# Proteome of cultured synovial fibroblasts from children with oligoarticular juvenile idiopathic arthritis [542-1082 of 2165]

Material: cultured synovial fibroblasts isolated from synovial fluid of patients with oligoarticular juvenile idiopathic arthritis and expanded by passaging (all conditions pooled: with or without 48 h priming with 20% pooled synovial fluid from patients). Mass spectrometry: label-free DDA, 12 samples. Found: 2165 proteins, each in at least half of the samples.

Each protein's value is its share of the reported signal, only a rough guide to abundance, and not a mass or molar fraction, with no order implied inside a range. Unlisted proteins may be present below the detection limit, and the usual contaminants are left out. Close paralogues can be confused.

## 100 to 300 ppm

| gene name | protein name |
| --- | --- |
| ACOX1 | Peroxisomal acyl-coenzyme A oxidase 1 |
| ADGRE5 | Adhesion G protein-coupled receptor E5 |
| AK4 | Adenylate kinase 4, mitochondrial |
| ALDOC | Fructose-bisphosphate aldolase C |
| ANP32E | Acidic leucine-rich nuclear phosphoprotein 32 family member E |
| ARHGAP1 | Rho GTPase-activating protein 1 |
| ARPC3 | Actin-related protein 2/3 complex subunit 3 |
| ARPC5L | Actin-related protein 2/3 complex subunit 5-like protein |
| ASAH1 | Acid ceramidase |
| ATP1A1 | Sodium/potassium-transporting ATPase subunit alpha-1 |
| ATP6V1E1 | V-type proton ATPase subunit E 1 |
| BAX | Apoptosis regulator BAX |
| BCL2L13 | Bcl-2-like protein 13 |
| BZW1 | eIF5-mimic protein 2 |
| CAPS | Calcyphosin |
| CAPZA1 | F-actin-capping protein subunit alpha-1 |
| CAPZB | F-actin-capping protein subunit beta |
| CAVIN2 | Caveolae-associated protein 2 |
| CBX1 | Chromobox protein homolog 1 |
| CCN2 | CCN family member 2 |
| CCT4 | T-complex protein 1 subunit delta |
| CD109 | CD109 antigen |
| CDH13 | Cadherin-13 |
| CDH2 | Cadherin-2 |
| CEP170 | Centrosomal protein of 170 kDa |
| CETN2 | Centrin-2 |
| CHCHD3 | MICOS complex subunit MIC19 |
| CLINT1 | Clathrin interactor 1 |
| CLTC | Clathrin heavy chain 1 |
| COL5A1 | Collagen alpha-1(V) chain |
| COL5A2 | Collagen alpha-2(V) chain |
| COPS9 | COP9 signalosome complex subunit 9 |
| CORO1C | Coronin-1C |
| CPPED1 | Serine/threonine-protein phosphatase CPPED1 |
| CRIP2 | Cysteine-rich protein 2 |
| CRK | Adapter molecule crk |
| CRKL | Crk-like protein |
| CSTB | Cystatin-B |
| CTNND1 | Catenin delta-1 |
| CTSZ | Cathepsin Z |
| DCTN3 | Dynactin subunit 3 |
| DNAJB11 | DnaJ homolog subfamily B member 11 |
| DNAJC9 | DnaJ homolog subfamily C member 9 |
| DNTTIP2 | Deoxynucleotidyltransferase terminal-interacting protein 2 |
| DPYSL3 | Dihydropyrimidinase-related protein 3 |
| DYNC1H1 | Cytoplasmic dynein 1 heavy chain 1 |
| DYNC1I2 | Cytoplasmic dynein 1 intermediate chain 2 |
| DYNLRB1 | Dynein light chain roadblock-type 1 |
| EEF1G | Elongation factor 1-gamma |
| EIF1 | Eukaryotic translation initiation factor 1 |
| EIF3B | Eukaryotic translation initiation factor 3 subunit B |
| EIF3G | Eukaryotic translation initiation factor 3 subunit G |
| ENO2 | Gamma-enolase |
| ENSA | Alpha-endosulfine |
| EPB41L2 | Band 4.1-like protein 2 |
| EPN1 | Epsin-1 |
| EPS15L1 | Epidermal growth factor receptor substrate 15-like 1 |
| ERH | Enhancer of rudimentary homolog |
| FDX1 | Adrenodoxin, mitochondrial |
| FIS1 | Mitochondrial fission 1 protein |
| FKBP1A | Peptidyl-prolyl cis-trans isomerase FKBP1A |
| FTH1 | Ferritin heavy chain |
| GARS1 | Glycine--tRNA ligase |
| GLOD4 | Glyoxalase domain-containing protein 4 |
| GLRX | Glutaredoxin-1 |
| GM2A | Ganglioside GM2 activator |
| GMPR2 | GMP reductase 2 |
| GNS | N-acetylglucosamine-6-sulfatase |
| GOLM1 | Golgi membrane protein 1 |
| GPI | Glucose-6-phosphate isomerase |
| GRB2 | Growth factor receptor-bound protein 2 |
| GRPEL1 | GrpE protein homolog 1, mitochondrial |
| GRSF1 | G-rich sequence factor 1 |
| H3-7 | Histone H3-7 |
| HDAC7 | Histone deacetylase 7 |
| HDLBP | Vigilin |
| HMGB3 | High mobility group protein B3 |
| HNRNPA3 | Heterogeneous nuclear ribonucleoprotein A3 |
| HNRNPL | Heterogeneous nuclear ribonucleoprotein L |
| HNRNPU | Heterogeneous nuclear ribonucleoprotein U |
| HPCAL1 | Hippocalcin-like protein 1 |
| HPRT1 | Hypoxanthine-guanine phosphoribosyltransferase |
| HSBP1 | Heat shock factor-binding protein 1 |
| HSPA4 | Heat shock 70 kDa protein 4 |
| HYPK | Huntingtin-interacting protein K |
| IKBKG | NF-kappa-B essential modulator |
| ILF3 | Interleukin enhancer-binding factor 3 |
| ILK | Scaffold protein ILK |
| IMPA1 | Inositol monophosphatase 1 |
| IQGAP1 | Ras GTPase-activating-like protein IQGAP1 |
| ISCU | Iron-sulfur cluster assembly enzyme ISCU |
| KGD4 | Alpha-ketoglutarate dehydrogenase component 4 |
| KLC1 | Kinesin light chain 1 |
| LAMC1 | Laminin subunit gamma-1 |
| LETM1 | Mitochondrial proton/calcium exchanger protein |
| LRP1 | Prolow-density lipoprotein receptor-related protein 1 |
| LSM3 | U6 snRNA-associated Sm-like protein LSm3 |
| LUZP1 | Leucine zipper protein 1 |
| MAVS | Mitochondrial antiviral-signaling protein |
| MCFD2 | Multiple coagulation factor deficiency protein 2 |
| MDH1 | Malate dehydrogenase, cytoplasmic |
| MESD | LRP chaperone MESD |
| MIA3 | Transport and Golgi organization protein 1 homolog |
| MT1E | Metallothionein-1E |
| MVP | Major vault protein |
| MYCBP | c-Myc-binding protein |
| NAPG | Gamma-soluble NSF attachment protein |
| NDUFA5 | NADH dehydrogenase [ubiquinone] 1 alpha subcomplex subunit 5 |
| NONO | Non-POU domain-containing octamer-binding protein |
| NUDT5 | ADP-sugar pyrophosphatase |
| NUFIP2 | FMR1-interacting protein NUFIP2 |
| OCIAD1 | OCIA domain-containing protein 1 |
| PABPC1 | Polyadenylate-binding protein 1 |
| PAFAH1B2 | Platelet-activating factor acetylhydrolase IB subunit alpha2 |
| PALM | Paralemmin-1 |
| PCBP2 | Poly(rC)-binding protein 2 |
| PDCD6IP | Programmed cell death 6-interacting protein |
| PDHB | Pyruvate dehydrogenase E1 component subunit beta, mitochondrial |
| PDLIM2 | PDZ and LIM domain protein 2 |
| PDLIM7 | PDZ and LIM domain protein 7 |
| PEX19 | Peroxisomal biogenesis factor 19 |
| PFDN6 | Prefoldin subunit 6 |
| PGLS | 6-phosphogluconolactonase |
| PHB1 | Prohibitin 1 |
| PLBD2 | Putative phospholipase B-like 2 |
| PLOD2 | Procollagen-lysine,2-oxoglutarate 5-dioxygenase 2 |
| PODXL | Podocalyxin |
| PPA1 | Inorganic pyrophosphatase |
| PPM1G | Protein phosphatase 1G |
| PPP1R12C | Protein phosphatase 1 regulatory subunit 12C |
| PPP1R14B | Protein phosphatase 1 regulatory subunit 14B |
| PRDX4 | Peroxiredoxin-4 |
| PRG4 | Proteoglycan 4 |
| PRRC2A | Protein PRRC2A |
| PSMA2 | Proteasome subunit alpha type-2 |
| PSMA3 | Proteasome subunit alpha type-3 |
| PSMB2 | Proteasome subunit beta type-2 |
| PSMC2 | 26S proteasome regulatory subunit 7 |
| PSMD1 | 26S proteasome non-ATPase regulatory subunit 1 |
| PSMD9 | 26S proteasome non-ATPase regulatory subunit 9 |
| PSME3 | Proteasome activator complex subunit 3 |
| PSPC1 | Paraspeckle component 1 |
| PTBP1 | Polypyrimidine tract-binding protein 1 |
| PTGES3 | Prostaglandin E synthase 3 |
| RAB11B | Ras-related protein Rab-11B |
| RAB1A | Ras-related protein Rab-1A |
| RABGAP1 | Rab GTPase-activating protein 1 |
| REEP5 | Receptor expression-enhancing protein 5 |
| RPL12 | Large ribosomal subunit protein uL11 |
| RPL17 | Large ribosomal subunit protein uL22 |
| RPLP0 | Large ribosomal subunit protein uL10 |
| RPS10 | Small ribosomal subunit protein eS10 |
| RPS11 | Small ribosomal subunit protein uS17 |
| RPS15 | Small ribosomal subunit protein uS19 |
| RPS3 | Small ribosomal subunit protein uS3 |
| S100A8 | Protein S100-A8 |
| SART1 | U4/U6.U5 tri-snRNP-associated protein 1 |
| SASH1 | SAM and SH3 domain-containing protein 1 |
| SCAF11 | Protein SCAF11 |
| SCOC | Short coiled-coil protein |
| SEC31A | Protein transport protein Sec31A |
| SELENOM | Selenoprotein M |
| SH3KBP1 | SH3 domain-containing kinase-binding protein 1 |
| SHMT2 | Serine hydroxymethyltransferase, mitochondrial |
| SIRPA | Tyrosine-protein phosphatase non-receptor type substrate 1 |
| SLC1A5 | Neutral amino acid transporter B(0) |
| SLC3A2 | Amino acid transporter heavy chain SLC3A2 |
| SNCG | Gamma-synuclein |
| SNRPC | U1 small nuclear ribonucleoprotein C |
| SORBS2 | Sorbin and SH3 domain-containing protein 2 |
| SPAG9 | C-Jun-amino-terminal kinase-interacting protein 4 |
| SRA1 | Steroid receptor RNA activator 1 |
| SRSF5 | Serine/arginine-rich splicing factor 5 |
| STAM | Signal transducing adapter molecule 1 |
| STAT1 | Signal transducer and activator of transcription 1-alpha/beta |
| STK24 | Serine/threonine-protein kinase 24 |
| SUMF2 | Inactive C-alpha-formylglycine-generating enzyme 2 |
| SYAP1 | Synapse-associated protein 1 |
| SYNC | Syncoilin |
| SYNPO2 | Synaptopodin-2 |
| TACC1 | Transforming acidic coiled-coil-containing protein 1 |
| TCEAL3 | Transcription elongation factor A protein-like 3 |
| TCP1 | T-complex protein 1 subunit alpha |
| TGM2 | Protein-glutamine gamma-glutamyltransferase 2 |
| TGOLN2 | Trans-Golgi network integral membrane protein 2 |
| TNC | Tenascin |
| TOM1L2 | TOM1-like protein 2 |
| TRIOBP | TRIO and F-actin-binding protein |
| TTC1 | Tetratricopeptide repeat protein 1 |
| TUBB6 | Tubulin beta-6 chain |
| TXNDC17 | Thioredoxin domain-containing protein 17 |
| UBA1 | Ubiquitin-like modifier-activating enzyme 1 |
| UBE2V1 | Ubiquitin-conjugating enzyme E2 variant 1 |
| UBQLN1 | Ubiquilin-1 |
| UBXN1 | UBX domain-containing protein 1 |
| UCHL3 | Ubiquitin carboxyl-terminal hydrolase isozyme L3 |
| UQCRB | Cytochrome b-c1 complex subunit 7 |
| USP5 | Ubiquitin carboxyl-terminal hydrolase 5 |
| VASP | Vasodilator-stimulated phosphoprotein |
| VCAM1 | Vascular cell adhesion protein 1 |
| WBP11 | WW domain-binding protein 11 |
| WIPF1 | WAS/WASL-interacting protein family member 1 |
| YARS1 | Tyrosine--tRNA ligase, cytoplasmic |
| ZC3H15 | Zinc finger CCCH domain-containing protein 15 |
| ZRANB2 | Zinc finger Ran-binding domain-containing protein 2 |

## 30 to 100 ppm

| gene | name |
| --- | --- |
| AAMDC | Mth938 domain-containing protein |
| AARS1 | Alanine--tRNA ligase, cytoplasmic |
| ABRACL | Costars family protein ABRACL |
| ACADVL | Very long-chain specific acyl-CoA dehydrogenase, mitochondrial |
| ACAT1 | Acetyl-CoA acetyltransferase, mitochondrial |
| ACP1 | Low molecular weight phosphotyrosine protein phosphatase |
| ACTR3 | Actin-related protein 3 |
| ADD1 | Alpha-adducin |
| ADH5 | Alcohol dehydrogenase class-3 |
| AIMP1 | Aminoacyl tRNA synthase complex-interacting multifunctional protein 1 |
| AK2 | Adenylate kinase 2, mitochondrial |
| AK3 | GTP:AMP phosphotransferase AK3, mitochondrial |
| AKT1S1 | Proline-rich AKT1 substrate 1 |
| ALAD | Delta-aminolevulinic acid dehydratase |
| ANLN | Anillin |
| ANXA11 | Annexin A11 |
| ANXA4 | Annexin A4 |
| AP3D1 | AP-3 complex subunit delta-1 |
| APEX1 | DNA repair nuclease/redox regulator APEX1 |
| APOL2 | Apolipoprotein L2 |
| ARF4 | ADP-ribosylation factor 4 |
| ARGLU1 | Arginine and glutamate-rich protein 1 |
| ARL3 | ADP-ribosylation factor-like protein 3 |
| ARPIN | Arpin |
| ARSB | Arylsulfatase B |
| ATG3 | Ubiquitin-like-conjugating enzyme ATG3 |
| ATP5ME | ATP synthase F(0) complex subunit e, mitochondrial |
| ATP5PB | ATP synthase peripheral stalk subunit b, mitochondrial |
| ATP6V1G1 | V-type proton ATPase subunit G 1 |
| AVEN | Cell death regulator Aven |
| BAG1 | BAG family molecular chaperone regulator 1 |
| BAG4 | BAG family molecular chaperone regulator 4 |
| BCL10 | B-cell lymphoma/leukemia 10 |
| BID | BH3-interacting domain death agonist |
| BLVRB | Flavin reductase (NADPH) |
| BRK1 | Protein BRICK1 |
| BST1 | ADP-ribosyl cyclase/cyclic ADP-ribose hydrolase 2 |
| C12orf57 | Protein C10 |
| C19orf25 | UPF0449 protein C19orf25 |
| C1orf198 | Uncharacterized protein C1orf198 |
| C9orf78 | Splicing factor C9orf78 |
| CAND1 | Cullin-associated NEDD8-dissociated protein 1 |
| CAPN2 | Calpain-2 catalytic subunit |
| CBX5 | Chromobox protein homolog 5 |
| CCDC9 | Coiled-coil domain-containing protein 9 |
| CCT2 | T-complex protein 1 subunit beta |
| CD248 | Endosialin |
| CD276 | CD276 antigen |
| CD2BP2 | CD2 antigen cytoplasmic tail-binding protein 2 |
| CD47 | Leukocyte surface antigen CD47 |
| CD63 | CD63 antigen |
| CD81 | CD81 antigen |
| CD99L2 | CD99 antigen-like protein 2 |
| CDC42EP1 | Cdc42 effector protein 1 |
| CDC42EP3 | Cdc42 effector protein 3 |
| CDK5RAP3 | CDK5 regulatory subunit-associated protein 3 |
| CDKN2C | Cyclin-dependent kinase 4 inhibitor C |
| CFL2 | Cofilin-2 |
| CHCHD2 | Coiled-coil-helix-coiled-coil-helix domain-containing protein 2 |
| CHMP1B | Charged multivesicular body protein 1b |
| CHMP2A | Charged multivesicular body protein 2a |
| CHMP2B | Charged multivesicular body protein 2b |
| CHMP3 | Charged multivesicular body protein 3 |
| CHMP6 | Charged multivesicular body protein 6 |
| CHP1 | Calcineurin B homologous protein 1 |
| CLIP2 | CAP-Gly domain-containing linker protein 2 |
| CNPY3 | Protein canopy homolog 3 |
| CNPY4 | Protein canopy homolog 4 |
| COL8A1 | Collagen alpha-1(VIII) chain |
| COMMD1 | COMM domain-containing protein 1 |
| COPB2 | Coatomer subunit beta' |
| COPG1 | Coatomer subunit gamma-1 |
| CORO1B | Coronin-1B |
| CPNE3 | Copine-3 |
| CPSF6 | Cleavage and polyadenylation specificity factor subunit 6 |
| CSTF2 | Cleavage stimulation factor subunit 2 |
| CTNNA2 | Catenin alpha-2 |
| CTSL | Procathepsin L |
| CTTNBP2NL | CTTNBP2 N-terminal-like protein |
| CWC15 | Spliceosome-associated protein CWC15 homolog |
| CYB5A | Cytochrome b5 |
| CYB5R3 | NADH-cytochrome b5 reductase 3 |
| DAG1 | Dystroglycan 1 |
| DAZAP1 | DAZ-associated protein 1 |
| DDRGK1 | DDRGK domain-containing protein 1 |
| DDX1 | ATP-dependent RNA helicase DDX1 |
| DDX3X | ATP-dependent RNA helicase DDX3X |
| DIABLO | Diablo IAP-binding mitochondrial protein |
| DLGAP4 | Disks large-associated protein 4 |
| DPP4 | Dipeptidyl peptidase 4 |
| DPY30 | Protein dpy-30 homolog |
| DRAP1 | Dr1-associated corepressor |
| DYNC1LI2 | Cytoplasmic dynein 1 light intermediate chain 2 |
| DYNLL1 | Dynein light chain 1, cytoplasmic |
| EHD1 | EH domain-containing protein 1 |
| EIF2S1 | Eukaryotic translation initiation factor 2 subunit 1 |
| EIF2S2 | Eukaryotic translation initiation factor 2 subunit 2 |
| EIF3CL | Eukaryotic translation initiation factor 3 subunit C-like protein |
| EIF4EBP1 | Eukaryotic translation initiation factor 4E-binding protein 1 |
| EIF5B | Eukaryotic translation initiation factor 5B |
| EPB41L1 | Band 4.1-like protein 1 |
| EPRS1 | Bifunctional glutamate/proline--tRNA ligase |
| EPS15 | Epidermal growth factor receptor substrate 15 |
| ERP44 | Endoplasmic reticulum resident protein 44 |
| ESYT1 | Extended synaptotagmin-1 |
| EZR | Ezrin |
| FAM162A | Protein FAM162A |
| FAS | Tumor necrosis factor receptor superfamily member 6 |
| FLYWCH2 | FLYWCH family member 2 |
| G3BP2 | Ras GTPase-activating protein-binding protein 2 |
| G6PD | Glucose-6-phosphate 1-dehydrogenase |
| GANAB | Neutral alpha-glucosidase AB |
| GBA1 | Lysosomal acid glucosylceramidase |
| GDI2 | Rab GDP dissociation inhibitor beta |
| GLRX3 | Glutaredoxin-3 |
| GLRX5 | Glutaredoxin-related protein 5, mitochondrial |
| GLS | Glutaminase kidney isoform, mitochondrial |
| GLTP | Glycolipid transfer protein |
| GOLGA2 | Golgin subfamily A member 2 |
| GOLIM4 | Golgi integral membrane protein 4 |
| GORASP2 | Golgi reassembly-stacking protein 2 |
| GOSR2 | Golgi SNAP receptor complex member 2 |
| GOT1 | Aspartate aminotransferase, cytoplasmic |
| GPC1 | Glypican-1 |
| GPX1 | Glutathione peroxidase 1 |
| GPX4 | Phospholipid hydroperoxide glutathione peroxidase GPX4 |
| GPX8 | Probable glutathione peroxidase 8 |
| GSPT1 | Eukaryotic peptide chain release factor GTP-binding subunit ERF3A |
| H1-10 | Histone H1.10 |
| H2AC1 | Histone H2A type 1-A |
| H2AZ2 | Histone H2A.V |
| HCFC1 | Host cell factor 1 |
| HDGFL3 | Hepatoma-derived growth factor-related protein 3 |
| HEBP1 | Heme-binding protein 1 |
| HEXB | Beta-hexosaminidase subunit beta |
| HEXIM1 | Protein HEXIM1 |
| HIBADH | 3-hydroxyisobutyrate dehydrogenase, mitochondrial |
| HINT2 | Adenosine 5'-monophosphoramidase HINT2 |
| HLA-A | HLA class I histocompatibility antigen, A alpha chain |
| HMGA2 | High mobility group protein HMGI-C |
| HMGN1 | Non-histone chromosomal protein HMG-14 |
| HMOX2 | Heme oxygenase 2 |
| HNRNPF | Heterogeneous nuclear ribonucleoprotein F |
| HOOK3 | Protein Hook homolog 3 |
| IDH3A | Isocitrate dehydrogenase [NAD] subunit alpha, mitochondrial |
| IMMT | MICOS complex subunit MIC60 |
| INF2 | Inverted formin-2 |
| IPO5 | Importin-5 |
| IPO7 | Importin-7 |
| IST1 | IST1 homolog |
| ITGA3 | Integrin alpha-3 |
| KIAA1143 | Uncharacterized protein KIAA1143 |
| KIF5B | Kinesin-1 heavy chain |
| LAMTOR1 | Ragulator complex protein LAMTOR1 |
| LARP1 | La-related protein 1 |
| LIMCH1 | LIM and calponin homology domains-containing protein 1 |
| LMAN2 | Vesicular integral-membrane protein VIP36 |
| LPA | Apolipoprotein(a) |
| LPP | Lipoma-preferred partner |
| LRRFIP2 | Leucine-rich repeat flightless-interacting protein 2 |
| LSM2 | U6 snRNA-associated Sm-like protein LSm2 |
| LSM6 | U6 snRNA-associated Sm-like protein LSm6 |
| LSM7 | U6 snRNA-associated Sm-like protein LSm7 |
| LSM8 | U6 snRNA-associated Sm-like protein LSm8 |
| M6PR | Cation-dependent mannose-6-phosphate receptor |
| MAP2K1 | Dual specificity mitogen-activated protein kinase kinase 1 |
| MAP7D1 | MAP7 domain-containing protein 1 |
| MARCKSL1 | MARCKS-related protein |
| MATR3 | Matrin-3 |
| MCRIP1 | Mapk-regulated corepressor-interacting protein 1 |
| MIF | Macrophage migration inhibitory factor |
| MRPL49 | Large ribosomal subunit protein mL49 |
| MRRF | Ribosome-recycling factor, mitochondrial |
| MYDGF | Myeloid-derived growth factor |
| MYL9 | Myosin regulatory light polypeptide 9 |
| NAPA | Alpha-soluble NSF attachment protein |
| NDE1 | Nuclear distribution protein nudE homolog 1 |
| NDRG1 | Protein NDRG1 |
| NDUFA2 | NADH dehydrogenase [ubiquinone] 1 alpha subcomplex subunit 2 |
| NDUFA4 | Cytochrome c oxidase subunit NDUFA4 |
| NDUFS4 | NADH dehydrogenase [ubiquinone] iron-sulfur protein 4, mitochondrial |
| NDUFS5 | NADH dehydrogenase [ubiquinone] iron-sulfur protein 5 |
| NDUFS6 | NADH dehydrogenase [ubiquinone] iron-sulfur protein 6, mitochondrial |
| NDUFV3 | NADH dehydrogenase [ubiquinone] flavoprotein 3, mitochondrial |
| NECAP1 | Adaptin ear-binding coat-associated protein 1 |
| NELFE | Negative elongation factor E |
| NFU1 | NFU1 iron-sulfur cluster scaffold homolog, mitochondrial |
| NHERF2 | Na(+)/H(+) exchange regulatory cofactor NHE-RF2 |
| NHP2 | H/ACA ribonucleoprotein complex subunit 2 |
| NIBAN2 | Protein Niban 2 |
| NMT1 | Glycylpeptide N-tetradecanoyltransferase 1 |
| NOL3 | Nucleolar protein 3 |
| NOP2 | 28S rRNA (cytosine(4447)-C(5))-methyltransferase |
| NOTCH2 | Neurogenic locus notch homolog protein 2 |
| NUDT9 | ADP-ribose pyrophosphatase, mitochondrial |
| NUTF2 | Nuclear transport factor 2 |
| OCC1 | Overexpressed in colon carcinoma 1 protein |
| ORM1 | Alpha-1-acid glycoprotein 1 |
| OXSR1 | Serine/threonine-protein kinase OSR1 |
| P3H1 | Prolyl 3-hydroxylase 1 |
| P4HA1 | Prolyl 4-hydroxylase subunit alpha-1 |
| PA2G4 | Proliferation-associated protein 2G4 |
| PABPN1 | Polyadenylate-binding protein 2 |
| PACSIN2 | Protein kinase C and casein kinase substrate in neurons protein 2 |
| PALMD | Palmdelphin |
| PARVA | Alpha-parvin |
| PCMT1 | Protein-L-isoaspartate(D-aspartate) O-methyltransferase |
| PCNA | Proliferating cell nuclear antigen |
| PDCD10 | Programmed cell death protein 10 |
| PDCD4 | Programmed cell death protein 4 |
| PDLIM1 | PDZ and LIM domain protein 1 |
| PEF1 | Peflin |
| PGD | 6-phosphogluconate dehydrogenase, decarboxylating |
| PHGDH | D-3-phosphoglycerate dehydrogenase |
| PICALM | Phosphatidylinositol-binding clathrin assembly protein |
| PIN1 | Peptidyl-prolyl cis-trans isomerase NIMA-interacting 1 |
| PIN4 | Peptidyl-prolyl cis-trans isomerase NIMA-interacting 4 |
| PLEKHO2 | Pleckstrin homology domain-containing family O member 2 |
| PNN | Pinin |
| PNP | Purine nucleoside phosphorylase |
| PPFIBP1 | Liprin-beta-1 |
| PPP1R2 | Protein phosphatase inhibitor 2 |
| PPP1R9B | Neurabin-2 |
| PRKAR1A | cAMP-dependent protein kinase type I-alpha regulatory subunit |
| PRKAR2A | cAMP-dependent protein kinase type II-alpha regulatory subunit |
| PRUNE2 | Protein prune homolog 2 |
| PSAT1 | Phosphoserine aminotransferase |
| PSMB3 | Proteasome subunit beta type-3 |
| PSMC3 | 26S proteasome regulatory subunit 6A |
| PVR | Poliovirus receptor |
| PXN | Paxillin |
| PYCARD | Apoptosis-associated speck-like protein containing a CARD |
| RAB14 | Ras-related protein Rab-14 |
| RAB1B | Ras-related protein Rab-1B |
| RAB5C | Ras-related protein Rab-5C |
| RAB6A | Ras-related protein Rab-6A |
| RAB7A | Ras-related protein Rab-7a |
| RABEP2 | Rab GTPase-binding effector protein 2 |
| RALY | RNA-binding protein Raly |
| RAN | GTP-binding nuclear protein Ran |
| RANGAP1 | Ran GTPase-activating protein 1 |
| RAP1B | Ras-related protein Rap-1b |
| RAP1GDS1 | Rap1 GTPase-GDP dissociation stimulator 1 |
| RBM4B | RNA-binding protein 4B |
| RBMS1 | RNA-binding motif, single-stranded-interacting protein 1 |
| REXO2 | Oligoribonuclease, mitochondrial |
| RHOA | Transforming protein RhoA |
| RILPL1 | RILP-like protein 1 |
| RNPS1 | RNA-binding protein with serine-rich domain 1 |
| RPL10A | Large ribosomal subunit protein uL1 |
| RPL11 | Large ribosomal subunit protein uL5 |
| RPL22 | Large ribosomal subunit protein eL22 |
| RPL22L1 | Ribosomal protein eL22-like |
| RPL23 | Large ribosomal subunit protein uL14 |
| RPL26 | Large ribosomal subunit protein uL24 |
| RPL34 | Large ribosomal subunit protein eL34 |
| RPL6 | Large ribosomal subunit protein eL6 |
| RPN1 | Dolichyl-diphosphooligosaccharide--protein glycosyltransferase subunit 1 |
| RPN2 | Dolichyl-diphosphooligosaccharide--protein glycosyltransferase subunit 2 |
| RPS13 | Small ribosomal subunit protein uS15 |
| RPS14 | Small ribosomal subunit protein uS11 |
| RPS2 | Small ribosomal subunit protein uS5 |
| RPS8 | Small ribosomal subunit protein eS8 |
| RRS1 | Ribosome biogenesis regulatory protein homolog |
| RSL1D1 | Ribosomal L1 domain-containing protein 1 |
| RUVBL2 | RuvB-like 2 |
| SAFB | Scaffold attachment factor B1 |
| SAR1A | Small COPII coat GTPase SAR1A |
| SARS1 | Serine--tRNA ligase, cytoplasmic |
| SCRN1 | Secernin-1 |
| SEC16A | Protein transport protein Sec16A |
| SEC22B | Vesicle-trafficking protein SEC22b |
| SEC61B | Protein transport protein Sec61 subunit beta |
| SEC62 | Translocation protein SEC62 |
| SELENOF | Selenoprotein F |
| SEPTIN2 | Septin-2 |
| SF3A1 | Splicing factor 3A subunit 1 |
| SF3B1 | Splicing factor 3B subunit 1 |
| SF3B4 | Splicing factor 3B subunit 4 |
| SGTB | Small glutamine-rich tetratricopeptide repeat-containing protein beta |
| SH3GLB1 | Endophilin-B1 |
| SLAIN2 | SLAIN motif-containing protein 2 |
| SLC25A6 | ADP/ATP translocase 3 |
| SMNDC1 | Survival of motor neuron-related-splicing factor 30 |
| SMTN | Smoothelin |
| SNAP23 | Synaptosomal-associated protein 23 |
| SND1 | Staphylococcal nuclease domain-containing protein 1 |
| SNRPD3 | Small nuclear ribonucleoprotein Sm D3 |
| SNX1 | Sorting nexin-1 |
| SP100 | Nuclear autoantigen Sp-100 |
| SQSTM1 | Sequestosome-1 |
| SRRT | Serrate RNA effector molecule homolog |
| SRSF10 | Serine/arginine-rich splicing factor 10 |
| SRSF11 | Serine/arginine-rich splicing factor 11 |
| SRSF6 | Serine/arginine-rich splicing factor 6 |
| SRXN1 | Sulfiredoxin-1 |
| SSBP1 | Single-stranded DNA-binding protein, mitochondrial |
| STX8 | Syntaxin-8 |
| SUMO3 | Small ubiquitin-related modifier 3 |
| SURF6 | Surfeit locus protein 6 |
| TBCB | Tubulin-folding cofactor B |
| TCERG1 | Transcription elongation regulator 1 |
| TIMM13 | Mitochondrial import inner membrane translocase subunit Tim13 |
| TIMM8A | Mitochondrial import inner membrane translocase subunit Tim8 A |
| TJP1 | Tight junction protein 1 |
| TMED9 | Transmembrane emp24 domain-containing protein 9 |
| TMF1 | TATA element modulatory factor |
| TMX1 | Thioredoxin-related transmembrane protein 1 |
| TNS1 | Tensin-1 |
| TOLLIP | Toll-interacting protein |
| TOMM70 | Mitochondrial import receptor subunit TOM70 |
| TOR1AIP1 | Torsin-1A-interacting protein 1 |
| TP53BP1 | TP53-binding protein 1 |
| TPBG | Trophoblast glycoprotein |
| TPD52L1 | Tumor protein D53 |
| TRIR | Telomerase RNA component interacting RNase |
| TSN | Translin |
| TUBB4B | Tubulin beta-4B chain |
| TXNL1 | Thioredoxin-like protein 1 |
| TXNRD1 | Thioredoxin reductase 1, cytoplasmic |
| UBAP2 | Ubiquitin-associated protein 2 |
| UBE2K | Ubiquitin-conjugating enzyme E2 K |
| UBE2M | NEDD8-conjugating enzyme Ubc12 |
| UBQLN2 | Ubiquilin-2 |
| UQCRFS1 | Cytochrome b-c1 complex subunit Rieske, mitochondrial |
| VAMP3 | Vesicle-associated membrane protein 3 |
| VASN | Vasorin |
| VDAC2 | Non-selective voltage-gated ion channel VDAC2 |
| VPS4B | Vacuolar protein sorting-associated protein 4B |
| WASF2 | Actin-binding protein WASF2 |
| WASHC3 | WASH complex subunit 3 |
| WNK1 | Serine/threonine-protein kinase WNK1 |
| XIRP1 | Xin actin-binding repeat-containing protein 1 |
| ZC3H18 | Zinc finger CCCH domain-containing protein 18 |
| ZC3H4 | Zinc finger CCCH domain-containing protein 4 |
| ZPR1 | Zinc finger protein ZPR1 |